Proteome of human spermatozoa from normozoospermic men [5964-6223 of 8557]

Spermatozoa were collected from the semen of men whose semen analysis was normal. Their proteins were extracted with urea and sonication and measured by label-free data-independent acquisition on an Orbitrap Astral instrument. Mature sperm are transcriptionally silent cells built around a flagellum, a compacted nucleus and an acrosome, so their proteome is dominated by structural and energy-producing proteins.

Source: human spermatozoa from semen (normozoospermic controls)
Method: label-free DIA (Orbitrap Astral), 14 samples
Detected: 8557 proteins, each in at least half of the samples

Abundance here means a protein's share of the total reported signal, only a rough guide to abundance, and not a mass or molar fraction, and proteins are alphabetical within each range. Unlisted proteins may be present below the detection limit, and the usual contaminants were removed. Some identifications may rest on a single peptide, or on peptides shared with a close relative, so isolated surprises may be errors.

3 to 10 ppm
ABCD1
ABHD13
ACSS1
ACSS3
AFAP1
AGFG1
AHNAK2
AKAP11
ALCAM
ALKBH4
ANAPC7
ANGEL2
ANKZF1
APBB1
ARHGAP26
ARHGEF10
ASB3
ASXL1
ATR
B3GALNT1
B3GNT9
C1orf141
C6orf118
CA11
CAPSL
CBFB
CC2D1B
CCDC54
CCDC78
CCDC87
CCDC93
CCPG1
CEP78
CFI
CHMP7
CHSY1
CLASP2
CLDND2
CLEC12A
CLN6
CNKSR1
COMMD1
COMMD10
COMMD9
COX15
CTSS
CTU1
DAG1
DCAF5
DCP1B
DCTPP1
DCUN1D5
DDX19B
DDX23
DEFB123
DGCR6
DKC1
DKK3
DMAP1
DNASE1L3
DOCK2
DUS3L
EFS
EHHADH
EIF2S3B
ESPN
EXOSC2
EXOSC3
F2
FAM20A
FANK1
FASTKD5
FBXO3
FCGBP
FCHSD1
FHAD1
FHOD1
FKBP15
FLCN
FST
G3BP2
GALNT2
GAN
GIMAP5
GIPC1
GLCE
GLE1
GLS
GOLGA2
GOLGA6D
GOLGA8A/GOLGA8B
GPD1
GRWD1
GSDMA
GTF3C6
H1-3
HDGFL2
HDHD3
HEMK2
HIF1AN
HLA-DPB1
HRG
ICMT
IFIT1
IFITM3
IGF2BP1
IGFBP2
IMPA2
INSR
ITFG2
KIF17
KIF3B
KTI12
LAMA1
LDLRAP1
LENG9
LHFPL2
LMBRD2
LRCH3
LRCH4
LRRC46
LRRC8C
LTBP3
MACROH2A2
MAPK7
MARK1
MARS2
MED7
METTL26
MIB1
MICAL3
MIIP
MMADHC
MMP9
MRPL37
MRPS18B
MTA2
MTMR14
MTR
MTRES1
MUC1
NDOR1
NECTIN3
NELFCD
NMI
NOX1
NSUN7
NUDT11
NUDT21
NUMA1
OSBPL5
OXNAD1
P4HTM
PARP14
PATJ
PCDH11X/PCDH11Y
PCNX4
PCSK1N
PCSK5
PDXP
PEX12
PHETA1
PHF8
PHLPP1
PIGN
PIH1D1
PIK3C2B
PINLYP
PLA2G15
PML
PMM1
PNMT
POLI
PRMT9
PRPF3
PSENEN
PVR
RAB11FIP5
RARRES2
RCE1
RIC8B
RICTOR
RIDA
RNASE11
RNASEL
RNLS
RPAP3
RTN1
SAFB
SCARB1
SCEL
SDC4
SERAC1
SERPINI1
SGK3
SGPP1
SH3BP4
SHKBP1
SHMT2
SLC12A2
SLC25A28
SLC30A4
SLC35C2
SLC39A11
SLC39A13
SLC39A7
SLC5A1
SLC67A1
SMARCA4
SMC2
SMG5
SNAPIN
SNX12
SON
SPATC1L
SPNS1
SRRM5
SRSF2
STING1
STX17
SUGP1
TASOR
TAX1BP3
TBC1D2B
TBC1D3D/TBC1D3I/TBC1D3E/…
THBS2
TIE1
TIMM13
TIMP4
TLR5
TMC7
TMEM115
TMEM161B
TMEM175
TMEM225B
TMSB4X
TOP2B
TOR4A
TRIM38
TRMT11
TRPT1
TSC22D2
TUT4
UBAP2L
UBTD1
UBXN8
UROD
USP6
UTRN
VCPKMT
VSTM2L
WASF2
WDR47
YIPF2
YPEL5
ZDHHC2
ZFAND1
ZFC3H1
ZFYVE16
ZNRF2